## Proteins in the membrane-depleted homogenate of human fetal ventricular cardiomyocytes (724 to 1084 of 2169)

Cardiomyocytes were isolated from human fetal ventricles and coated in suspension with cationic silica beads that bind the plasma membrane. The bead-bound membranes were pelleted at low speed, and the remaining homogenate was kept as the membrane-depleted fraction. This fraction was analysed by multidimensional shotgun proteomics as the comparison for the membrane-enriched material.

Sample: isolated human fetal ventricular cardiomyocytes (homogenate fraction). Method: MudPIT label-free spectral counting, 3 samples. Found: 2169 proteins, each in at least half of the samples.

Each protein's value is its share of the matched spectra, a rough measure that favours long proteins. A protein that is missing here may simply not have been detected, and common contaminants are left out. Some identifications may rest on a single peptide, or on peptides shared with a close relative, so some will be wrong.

724. LAMB1, Laminin subunit beta-1 | 0.019%
725. CAPZA2, F-actin-capping protein subunit alpha-2 | 0.019%
726. RASIP1, Ras-interacting protein 1 | 0.019%
727. TALDO1, Transaldolase | 0.019%
728. RPS11, Small ribosomal subunit protein uS17 | 0.019%
729. PTGES3, Prostaglandin E synthase 3 | 0.019%
730. PSMD6, 26S proteasome non-ATPase regulatory subunit 6 | 0.019%
731. RPL30, Large ribosomal subunit protein eL30 | 0.019%
732. RUVBL1, RuvB-like 1 | 0.019%
733. G3BP2, Ras GTPase-activating protein-binding protein 2 | 0.019%
734. MTOR, Serine/threonine-protein kinase mTOR | 0.019%
735. CNN3, Calponin-3 | 0.019%
736. CISD1, CDGSH iron-sulfur domain-containing protein 1 | 0.019%
737. KHDRBS1, KH domain-containing, RNA-binding, signal transduction-associated protein 1 | 0.019%
738. TOR1AIP1, Torsin-1A-interacting protein 1 | 0.019%
739. EIF3F, Eukaryotic translation initiation factor 3 subunit F | 0.019%
740. HNRNPUL1, Heterogeneous nuclear ribonucleoprotein U-like protein 1 | 0.019%
741. TIPRL, TIP41-like protein | 0.019%
742. ERAP1, Endoplasmic reticulum aminopeptidase 1 | 0.018%
743. RPL12, Large ribosomal subunit protein uL11 | 0.018%
744. COPS6, COP9 signalosome complex subunit 6 | 0.018%
745. PPA1, Inorganic pyrophosphatase | 0.018%
746. PSMD11, 26S proteasome non-ATPase regulatory subunit 11 | 0.018%
747. NOP58, Nucleolar protein 58 | 0.018%
748. SULT1E1, Sulfotransferase 1E1 | 0.018%
749. CCAR2, Cell cycle and apoptosis regulator protein 2 | 0.018%
750. RPL10A, Large ribosomal subunit protein uL1 | 0.018%
751. CHD4, Chromodomain-helicase-DNA-binding protein 4 | 0.018%
752. PPP2R5C, Serine/threonine-protein phosphatase 2A 56 kDa regulatory subunit gamma isoform | 0.018%
753. NOMO3, BOS complex subunit NOMO3 | 0.018%
754. APRT, Adenine phosphoribosyltransferase | 0.018%
755. IMPDH2, Inosine-5'-monophosphate dehydrogenase 2 | 0.018%
756. RPS24, Small ribosomal subunit protein eS24 | 0.018%
757. MAT2A, S-adenosylmethionine synthase isoform type-2 | 0.018%
758. EPB41L2, Band 4.1-like protein 2 | 0.018%
759. YBX3, Y-box-binding protein 3 | 0.018%
760. YAP1, Transcriptional coactivator YAP1 | 0.018%
761. DDAH2, Putative hydrolase DDAH2 | 0.018%
762. NEDD8, Ubiquitin-like protein NEDD8 | 0.018%
763. RAB1B, Ras-related protein Rab-1B | 0.018%
764. GARS1, Glycine--tRNA ligase | 0.018%
765. MAVS, Mitochondrial antiviral-signaling protein | 0.018%
766. MPST, 3-mercaptopyruvate sulfurtransferase | 0.018%
767. PITRM1, Presequence protease, mitochondrial | 0.018%
768. LAMA4, Laminin subunit alpha-4 | 0.018%
769. RPL8, Large ribosomal subunit protein uL2 | 0.018%
770. PSMD14, 26S proteasome non-ATPase regulatory subunit 14 | 0.018%
771. PCBP2, Poly(rC)-binding protein 2 | 0.018%
772. MYL12B, Myosin regulatory light chain 12B | 0.018%
773. DYNC1LI1, Cytoplasmic dynein 1 light intermediate chain 1 | 0.018%
774. SCARB2, Lysosome membrane protein 2 | 0.018%
775. ISYNA1, Inositol-3-phosphate synthase 1 | 0.018%
776. PPP2CB, Serine/threonine-protein phosphatase 2A catalytic subunit beta isoform | 0.018%
777. COQ9, Ubiquinone biosynthesis protein COQ9, mitochondrial | 0.018%
778. HAGH, Hydroxyacylglutathione hydrolase, mitochondrial | 0.018%
779. SRP14, Signal recognition particle 14 kDa protein | 0.018%
780. LAMA2, Laminin subunit alpha-2 | 0.018%
781. AFDN, Afadin | 0.018%
782. SEPTIN9, Septin-9 | 0.018%
783. HNRNPA0, Heterogeneous nuclear ribonucleoprotein A0 | 0.018%
784. ADPRHL1, Inactive ADP-ribosyltransferase ARH2 | 0.018%
785. TRAP1, Heat shock protein 75 kDa, mitochondrial | 0.018%
786. MACF1, Microtubule-actin cross-linking factor 1, isoforms 1/2/3/4/5 | 0.017%
787. NCBP1, Nuclear cap-binding protein subunit 1 | 0.017%
788. PPIB, Peptidyl-prolyl cis-trans isomerase B | 0.017%
789. NIBAN2, Protein Niban 2 | 0.017%
790. UBA2, SUMO-activating enzyme subunit 2 | 0.017%
791. PPP2R2D, Serine/threonine-protein phosphatase 2A 55 kDa regulatory subunit B delta isoform | 0.017%
792. PUF60, Poly(U)-binding-splicing factor PUF60 | 0.017%
793. NANS, N-acetylneuraminate-9-phosphate synthase | 0.017%
794. AARS1, Alanine--tRNA ligase, cytoplasmic | 0.017%
795. LYPLA1, Acyl-protein thioesterase 1 | 0.017%
796. SDHB, Succinate dehydrogenase [ubiquinone] iron-sulfur subunit, mitochondrial | 0.017%
797. ACSF2, Medium-chain acyl-CoA ligase ACSF2, mitochondrial | 0.017%
798. ME3, NADP-dependent malic enzyme, mitochondrial | 0.017%
799. UBE2L3, Ubiquitin-conjugating enzyme E2 L3 | 0.017%
800. APEX1, DNA repair nuclease/redox regulator APEX1 | 0.017%
801. ABAT, 4-aminobutyrate aminotransferase, mitochondrial | 0.017%
802. IPO7, Importin-7 | 0.017%
803. GPRIN3, G protein-regulated inducer of neurite outgrowth 3 | 0.017%
804. PAFAH1B1, Platelet-activating factor acetylhydrolase IB subunit beta | 0.017%
805. PRKACB, cAMP-dependent protein kinase catalytic subunit beta | 0.017%
806. ERO1A, ERO1-like protein alpha | 0.017%
807. PHPT1, 14 kDa phosphohistidine phosphatase | 0.017%
808. SPHKAP, A-kinase anchor protein SPHKAP | 0.017%
809. RPS3A, Small ribosomal subunit protein eS1 | 0.017%
810. BAG6, Large proline-rich protein BAG6 | 0.017%
811. CAMK2B, Calcium/calmodulin-dependent protein kinase type II subunit beta | 0.017%
812. LDHAL6A, L-lactate dehydrogenase A-like 6A | 0.017%
813. NDUFA6, NADH dehydrogenase [ubiquinone] 1 alpha subcomplex subunit 6 | 0.017%
814. LDHC, L-lactate dehydrogenase C chain | 0.017%
815. BCAM, Basal cell adhesion molecule | 0.017%
816. RPL26, Large ribosomal subunit protein uL24 | 0.017%
817. DDX18, ATP-dependent RNA helicase DDX18 | 0.017%
818. HDGFL2, Hepatoma-derived growth factor-related protein 2 | 0.017%
819. NDUFA2, NADH dehydrogenase [ubiquinone] 1 alpha subcomplex subunit 2 | 0.017%
820. LASP1, LIM and SH3 domain protein 1 | 0.016%
821. AHCY, Adenosylhomocysteinase | 0.016%
822. STAT3, Signal transducer and activator of transcription 3 | 0.016%
823. CYFIP2, Cytoplasmic FMR1-interacting protein 2 | 0.016%
824. ACAD9, Complex I assembly factor ACAD9, mitochondrial | 0.016%
825. EIF3M, Eukaryotic translation initiation factor 3 subunit M | 0.016%
826. DBI, Acyl-CoA-binding protein | 0.016%
827. PNP, Purine nucleoside phosphorylase | 0.016%
828. PSMD5, 26S proteasome non-ATPase regulatory subunit 5 | 0.016%
829. LONP1, Lon protease homolog, mitochondrial | 0.016%
830. DBT, Lipoamide acyltransferase component of branched-chain alpha-keto acid dehydrogenase complex, mitochondrial | 0.016%
831. DLST, Dihydrolipoyllysine-residue succinyltransferase component of 2-oxoglutarate dehydrogenase complex, mitochondrial | 0.016%
832. VPS13C, Intermembrane lipid transfer protein VPS13C | 0.016%
833. IPO9, Importin-9 | 0.016%
834. GLOD4, Glyoxalase domain-containing protein 4 | 0.016%
835. AP2M1, AP-2 complex subunit mu | 0.016%
836. GMPS, GMP synthase [glutamine-hydrolyzing] | 0.016%
837. TSNAX, Translin-associated protein X | 0.016%
838. CES2, Cocaine esterase | 0.016%
839. DPP7, Dipeptidyl peptidase 2 | 0.016%
840. DNAJC13, DnaJ homolog subfamily C member 13 | 0.016%
841. KPNA1, Importin subunit alpha-5 | 0.016%
842. RPS15, Small ribosomal subunit protein uS19 | 0.016%
843. EIF3I, Eukaryotic translation initiation factor 3 subunit I | 0.016%
844. CAPZA1, F-actin-capping protein subunit alpha-1 | 0.016%
845. EEF1B2, Elongation factor 1-beta | 0.016%
846. TNPO1, Transportin-1 | 0.016%
847. MYO1B, Unconventional myosin-Ib | 0.016%
848. ATP5MG, ATP synthase F(0) complex subunit g, mitochondrial | 0.016%
849. TMOD1, Tropomodulin-1 | 0.016%
850. RRAD, GTP-binding protein RAD | 0.016%
851. BRCC3, Lys-63-specific deubiquitinase BRCC36 | 0.016%
852. UPF1, Regulator of nonsense transcripts 1 | 0.016%
853. CDV3, Protein CDV3 homolog | 0.016%
854. DNM2, Dynamin-2 | 0.016%
855. EPPK1, Epiplakin | 0.016%
856. MRPL12, Large ribosomal subunit protein bL12m | 0.016%
857. TPT1, Translationally-controlled tumor protein | 0.016%
858. SF1, Splicing factor 1 | 0.016%
859. PPP1R12A, Protein phosphatase 1 regulatory subunit 12A | 0.016%
860. EIF3L, Eukaryotic translation initiation factor 3 subunit L | 0.016%
861. TOMM70, Mitochondrial import receptor subunit TOM70 | 0.015%
862. FHL1, Four and a half LIM domains protein 1 | 0.015%
863. TP53BP1, TP53-binding protein 1 | 0.015%
864. MCM6, DNA replication licensing factor MCM6 | 0.015%
865. DAG1, Dystroglycan 1 | 0.015%
866. CAPZB, F-actin-capping protein subunit beta | 0.015%
867. TMSB10, Thymosin beta-10 | 0.015%
868. USO1, General vesicular transport factor p115 | 0.015%
869. CDC42BPB, Serine/threonine-protein kinase MRCK beta | 0.015%
870. DNPEP, Aspartyl aminopeptidase | 0.015%
871. CPT2, Carnitine O-palmitoyltransferase 2, mitochondrial | 0.015%
872. SULT1A3 | 0.015%
873. LYPLAL1, Lysophospholipase-like protein 1 | 0.015%
874. DDX5, Probable ATP-dependent RNA helicase DDX5 | 0.015%
875. SERPINB6, Serpin B6 | 0.015%
876. XPO7, Exportin-7 | 0.015%
877. COPG1, Coatomer subunit gamma-1 | 0.015%
878. SHMT2, Serine hydroxymethyltransferase, mitochondrial | 0.015%
879. USP14, Ubiquitin carboxyl-terminal hydrolase 14 | 0.015%
880. CAMK2G, Calcium/calmodulin-dependent protein kinase type II subunit gamma | 0.015%
881. TXNDC5, Thioredoxin domain-containing protein 5 | 0.015%
882. TRIM25, E3 ubiquitin/ISG15 ligase TRIM25 | 0.015%
883. ALDH1B1, Aldehyde dehydrogenase X, mitochondrial | 0.015%
884. SF3A1, Splicing factor 3A subunit 1 | 0.015%
885. RECQL, ATP-dependent DNA helicase Q1 | 0.015%
886. COPS2, COP9 signalosome complex subunit 2 | 0.015%
887. GFPT1, Glutamine--fructose-6-phosphate aminotransferase [isomerizing] 1 | 0.015%
888. PANK4, 4'-phosphopantetheine phosphatase | 0.015%
889. ASPH, Aspartyl/asparaginyl beta-hydroxylase | 0.015%
890. ADH5, Alcohol dehydrogenase class-3 | 0.015%
891. PGM3, Phosphoacetylglucosamine mutase | 0.015%
892. ABLIM1, Actin-binding LIM protein 1 | 0.015%
893. CIRBP, Cold-inducible RNA-binding protein | 0.015%
894. LARS1, Leucine--tRNA ligase, cytoplasmic | 0.015%
895. DDOST, Dolichyl-diphosphooligosaccharide--protein glycosyltransferase 48 kDa subunit | 0.015%
896. RPL21, Large ribosomal subunit protein eL21 | 0.015%
897. RAP1A, Ras-related protein Rap-1A | 0.015%
898. MCM4, DNA replication licensing factor MCM4 | 0.015%
899. SMARCA4, SWI/SNF-related matrix-associated actin-dependent regulator of chromatin subfamily A member 4 | 0.015%
900. EIF2S3, Eukaryotic translation initiation factor 2 subunit 3 | 0.015%
901. RPS13, Small ribosomal subunit protein uS15 | 0.015%
902. TNKS1BP1, 182 kDa tankyrase-1-binding protein | 0.015%
903. DUSP3, Dual specificity protein phosphatase 3 | 0.015%
904. PTGES2, Prostaglandin E synthase 2 | 0.015%
905. DARS1, Aspartate--tRNA ligase, cytoplasmic | 0.015%
906. CAVIN3, Caveolae-associated protein 3 | 0.015%
907. RPL3L, Ribosomal protein uL3-like | 0.015%
908. BCLAF1, Bcl-2-associated transcription factor 1 | 0.015%
909. NSFL1C, NSFL1 cofactor p47 | 0.014%
910. PPP1R7, Protein phosphatase 1 regulatory subunit 7 | 0.014%
911. AGO3, Protein argonaute-3 | 0.014%
912. SMARCC2, SWI/SNF complex subunit SMARCC2 | 0.014%
913. RAB10, Ras-related protein Rab-10 | 0.014%
914. PACSIN3, Protein kinase C and casein kinase substrate in neurons protein 3 | 0.014%
915. MCCC1, Methylcrotonoyl-CoA carboxylase subunit alpha, mitochondrial | 0.014%
916. SVIL, Supervillin | 0.014%
917. KRT8, Keratin, type II cytoskeletal 8 | 0.014%
918. RPL28, Large ribosomal subunit protein eL28 | 0.014%
919. P4HA1, Prolyl 4-hydroxylase subunit alpha-1 | 0.014%
920. PDS5B, Sister chromatid cohesion protein PDS5 homolog B | 0.014%
921. PICALM, Phosphatidylinositol-binding clathrin assembly protein | 0.014%
922. ARID1A, AT-rich interactive domain-containing protein 1A | 0.014%
923. CTBP1, C-terminal-binding protein 1 | 0.014%
924. USP24, Ubiquitin carboxyl-terminal hydrolase 24 | 0.014%
925. NAMPT, Nicotinamide phosphoribosyltransferase | 0.014%
926. EIF5, Eukaryotic translation initiation factor 5 | 0.014%
927. PPP1CB, Serine/threonine-protein phosphatase PP1-beta catalytic subunit | 0.014%
928. ACSS1, Acetyl-coenzyme A synthetase 2-like, mitochondrial | 0.014%
929. NUP205, Nuclear pore complex protein Nup205 | 0.014%
930. MPI, Mannose-6-phosphate isomerase | 0.014%
931. RAB2A, Ras-related protein Rab-2A | 0.014%
932. GET3, ATPase GET3 | 0.014%
933. PRPF19, Pre-mRNA-processing factor 19 | 0.014%
934. BPNT1, 3'(2'),5'-bisphosphate nucleotidase 1 | 0.014%
935. ATAD1, Outer mitochondrial transmembrane helix translocase | 0.014%
936. ILK, Scaffold protein ILK | 0.014%
937. GFM1, Elongation factor G, mitochondrial | 0.014%
938. RTN4IP1, NAD(P)H oxidoreductase RTN4IP1, mitochondrial | 0.014%
939. ANP32E, Acidic leucine-rich nuclear phosphoprotein 32 family member E | 0.014%
940. GNPDA1, Glucosamine-6-phosphate deaminase 1 | 0.014%
941. LANCL1, Glutathione S-transferase LANCL1 | 0.014%
942. KPNA2, Importin subunit alpha-1 | 0.014%
943. SMC3, Structural maintenance of chromosomes protein 3 | 0.014%
944. HIBCH, 3-hydroxyisobutyryl-CoA hydrolase, mitochondrial | 0.014%
945. DYNC1I2, Cytoplasmic dynein 1 intermediate chain 2 | 0.014%
946. DBN1, Drebrin | 0.014%
947. MLYCD, Malonyl-CoA decarboxylase, mitochondrial | 0.014%
948. UBA3, NEDD8-activating enzyme E1 catalytic subunit | 0.014%
949. QDPR, Dihydropteridine reductase | 0.014%
950. PAFAH1B2, Platelet-activating factor acetylhydrolase IB subunit alpha2 | 0.014%
951. FECH, Ferrochelatase, mitochondrial | 0.014%
952. LMAN1, Protein ERGIC-53 | 0.014%
953. BCS1L, Mitochondrial chaperone BCS1 | 0.014%
954. CTSD, Cathepsin D | 0.014%
955. RPS17, Small ribosomal subunit protein eS17 | 0.014%
956. MARS1, Methionine--tRNA ligase, cytoplasmic | 0.014%
957. KPNA6, Importin subunit alpha-7 | 0.014%
958. SMARCA2, SWI/SNF-related matrix-associated actin-dependent regulator of chromatin subfamily A member 2 | 0.014%
959. SEC23A, Protein transport protein Sec23A | 0.014%
960. NDUFB10, NADH dehydrogenase [ubiquinone] 1 beta subcomplex subunit 10 | 0.014%
961. RPL26L1, Ribosomal protein uL24-like | 0.014%
962. CPNE1, Copine-1 | 0.014%
963. VPS29, Vacuolar protein sorting-associated protein 29 | 0.013%
964. CCDC141, Coiled-coil domain-containing protein 141 | 0.013%
965. PPP1CA, Serine/threonine-protein phosphatase PP1-alpha catalytic subunit | 0.013%
966. DDX17, Probable ATP-dependent RNA helicase DDX17 | 0.013%
967. VASP, Vasodilator-stimulated phosphoprotein | 0.013%
968. TXNL1, Thioredoxin-like protein 1 | 0.013%
969. AKR1C1, Aldo-keto reductase family 1 member C1 | 0.013%
970. PSMC5, 26S proteasome regulatory subunit 8 | 0.013%
971. FKBP3, Peptidyl-prolyl cis-trans isomerase FKBP3 | 0.013%
972. SUOX, Sulfite oxidase, mitochondrial | 0.013%
973. TNNI3, Troponin I, cardiac muscle | 0.013%
974. GNAS, Guanine nucleotide-binding protein G(s) subunit alpha isoforms short | 0.013%
975. NME1, Nucleoside diphosphate kinase A | 0.013%
976. PLOD3, Multifunctional procollagen lysine hydroxylase and glycosyltransferase LH3 | 0.013%
977. PA2G4, Proliferation-associated protein 2G4 | 0.013%
978. UQCRQ, Cytochrome b-c1 complex subunit 8 | 0.013%
979. PSMB6, Proteasome subunit beta type-6 | 0.013%
980. USP28, Ubiquitin carboxyl-terminal hydrolase 28 | 0.013%
981. CLUH, Clustered mitochondria protein homolog | 0.013%
982. C11orf54, Ester hydrolase C11orf54 | 0.013%
983. ME2, NAD-dependent malic enzyme, mitochondrial | 0.013%
984. DNAJA1, DnaJ homolog subfamily A member 1 | 0.013%
985. KIF5B, Kinesin-1 heavy chain | 0.013%
986. HDHD5, Haloacid dehalogenase-like hydrolase domain-containing 5 | 0.013%
987. MCM3, DNA replication licensing factor MCM3 | 0.013%
988. COQ5, 2-methoxy-6-polyprenyl-1,4-benzoquinol methylase, mitochondrial | 0.013%
989. SCP2, Sterol carrier protein 2 | 0.013%
990. SNX1, Sorting nexin-1 | 0.013%
991. MSH6, DNA mismatch repair protein Msh6 | 0.013%
992. NIPSNAP3A, Protein NipSnap homolog 3A | 0.013%
993. LIMS1, LIM and senescent cell antigen-like-containing domain protein 1 | 0.013%
994. B3GLCT, Beta-1,3-glucosyltransferase | 0.013%
995. PGLS, 6-phosphogluconolactonase | 0.013%
996. CUL2, Cullin-2 | 0.013%
997. EHD1, EH domain-containing protein 1 | 0.013%
998. UBQLN4, Ubiquilin-4 | 0.013%
999. GNAI3, Guanine nucleotide-binding protein G(i) subunit alpha-3 | 0.013%
1000. TECR, Very-long-chain enoyl-CoA reductase | 0.013%
1001. PTBP2, Polypyrimidine tract-binding protein 2 | 0.013%
1002. EIF3H, Eukaryotic translation initiation factor 3 subunit H | 0.013%
1003. PSMD3, 26S proteasome non-ATPase regulatory subunit 3 | 0.013%
1004. PRUNE1, Exopolyphosphatase PRUNE1 | 0.013%
1005. HDAC1, Histone deacetylase 1 | 0.013%
1006. EML4, Echinoderm microtubule-associated protein-like 4 | 0.013%
1007. MAP3K20, Mitogen-activated protein kinase kinase kinase 20 | 0.013%
1008. TXNDC12, Thioredoxin domain-containing protein 12 | 0.013%
1009. RPL18A, Large ribosomal subunit protein eL20 | 0.013%
1010. OLA1, Obg-like ATPase 1 | 0.013%
1011. FUBP3, Far upstream element-binding protein 3 | 0.013%
1012. VAPA, Vesicle-associated membrane protein-associated protein A | 0.013%
1013. DLG1, Disks large homolog 1 | 0.013%
1014. ATP5MF, ATP synthase F(0) complex subunit f, mitochondrial | 0.013%
1015. RCN1, Reticulocalbin-1 | 0.013%
1016. MTREX, Exosome RNA helicase MTR4 | 0.013%
1017. ACAT2, Acetyl-CoA acetyltransferase, cytosolic | 0.013%
1018. DDT, D-dopachrome decarboxylase | 0.013%
1019. MRPL17, Large ribosomal subunit protein bL17m | 0.013%
1020. WASHC2A, WASH complex subunit 2A | 0.013%
1021. NDUFS5, NADH dehydrogenase [ubiquinone] iron-sulfur protein 5 | 0.013%
1022. LPL, Lipoprotein lipase | 0.013%
1023. NUP35, Nucleoporin NUP35 | 0.013%
1024. SEC16A, Protein transport protein Sec16A | 0.013%
1025. PECAM1, Platelet endothelial cell adhesion molecule | 0.013%
1026. CALD1, Caldesmon | 0.013%
1027. ADNP, Activity-dependent neuroprotector homeobox protein | 0.013%
1028. CHID1, Chitinase domain-containing protein 1 | 0.013%
1029. PSMC6, 26S proteasome regulatory subunit 10B | 0.013%
1030. NOP56, Nucleolar protein 56 | 0.012%
1031. FARSA, Phenylalanine--tRNA ligase alpha subunit | 0.012%
1032. IBA57, Iron-sulfur cluster assembly factor IBA57, mitochondrial | 0.012%
1033. SON, Protein SON | 0.012%
1034. RAB1A, Ras-related protein Rab-1A | 0.012%
1035. MAP1S, Microtubule-associated protein 1S | 0.012%
1036. SLK, STE20-like serine/threonine-protein kinase | 0.012%
1037. ZNF787, Zinc finger protein 787 | 0.012%
1038. RRBP1, Ribosome-binding protein 1 | 0.012%
1039. PSMB1, Proteasome subunit beta type-1 | 0.012%
1040. GJA1, Gap junction alpha-1 protein | 0.012%
1041. SRSF2, Serine/arginine-rich splicing factor 2 | 0.012%
1042. ALDH5A1, Succinate-semialdehyde dehydrogenase, mitochondrial | 0.012%
1043. TFG, Protein TFG | 0.012%
1044. ACAD8, Isobutyryl-CoA dehydrogenase, mitochondrial | 0.012%
1045. RPS14, Small ribosomal subunit protein uS11 | 0.012%
1046. SF3B2, Splicing factor 3B subunit 2 | 0.012%
1047. QKI, KH domain-containing RNA-binding protein QKI | 0.012%
1048. GPX7, Glutathione peroxidase 7 | 0.012%
1049. KYAT1, Kynurenine--oxoglutarate transaminase 1 | 0.012%
1050. ELOC, Elongin-C | 0.012%
1051. RPS5, Small ribosomal subunit protein uS7 | 0.012%
1052. ACAA1, 3-ketoacyl-CoA thiolase, peroxisomal | 0.012%
1053. SLC25A13, Electrogenic aspartate/glutamate antiporter SLC25A13, mitochondrial | 0.012%
1054. AP2A1, AP-2 complex subunit alpha-1 | 0.012%
1055. SEC31A, Protein transport protein Sec31A | 0.012%
1056. CRKL, Crk-like protein | 0.012%
1057. FTH1, Ferritin heavy chain | 0.012%
1058. HSPA12B, Heat shock 70 kDa protein 12B | 0.012%
1059. PPP6R3, Serine/threonine-protein phosphatase 6 regulatory subunit 3 | 0.012%
1060. MAPK3, Mitogen-activated protein kinase 3 | 0.012%
1061. IGF2BP3, Insulin-like growth factor 2 mRNA-binding protein 3 | 0.012%
1062. NAPA, Alpha-soluble NSF attachment protein | 0.012%
1063. SULT1A1, Sulfotransferase 1A1 | 0.012%
1064. NAE1, NEDD8-activating enzyme E1 regulatory subunit | 0.012%
1065. AGO4, Protein argonaute-4 | 0.012%
1066. RPS10, Small ribosomal subunit protein eS10 | 0.012%
1067. PCYOX1, Prenylcysteine oxidase 1 | 0.012%
1068. SCCPDH, Saccharopine dehydrogenase-like oxidoreductase | 0.012%
1069. GLRX3, Glutaredoxin-3 | 0.012%
1070. MYBBP1A, Myb-binding protein 1A | 0.012%
1071. LIMS2, LIM and senescent cell antigen-like-containing domain protein 2 | 0.012%
1072. SWAP70, Switch-associated protein 70 | 0.012%
1073. KDM3B, Lysine-specific demethylase 3B | 0.012%
1074. PSMC1, 26S proteasome regulatory subunit 4 | 0.012%
1075. RAB14, Ras-related protein Rab-14 | 0.012%
1076. SARS1, Serine--tRNA ligase, cytoplasmic | 0.012%
1077. GCDH, Glutaryl-CoA dehydrogenase, mitochondrial | 0.012%
1078. YARS1, Tyrosine--tRNA ligase, cytoplasmic | 0.012%
1079. SMS, Spermine synthase | 0.012%
1080. MCM5, DNA replication licensing factor MCM5 | 0.012%
1081. MT-ND5, NADH-ubiquinone oxidoreductase chain 5 | 0.012%
1082. MAPK1, Mitogen-activated protein kinase 1 | 0.012%
1083. EIF4G2, Eukaryotic translation initiation factor 4 gamma 2 | 0.012%
1084. ARPC2, Actin-related protein 2/3 complex subunit 2 | 0.012%